Title: Sept10, Septin-10 in Mus musculus

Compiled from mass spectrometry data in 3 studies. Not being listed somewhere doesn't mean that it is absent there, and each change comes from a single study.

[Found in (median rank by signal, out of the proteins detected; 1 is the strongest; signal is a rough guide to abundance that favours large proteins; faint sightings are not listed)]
MH22a cells — no. 2100 of 6300 (1 study)
NSC-34 cells — no. 2500 of 6300 (1 study)
cortical astrocytes — no. 2600 of 6500 (1 study)
N9 microglia — no. 2900 of 6300 (1 study)

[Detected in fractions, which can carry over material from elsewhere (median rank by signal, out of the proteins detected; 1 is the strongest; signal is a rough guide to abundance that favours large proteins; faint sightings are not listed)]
cultured cancer cell lines, extracellular vesicles — no. 340 of 1400 (1 study)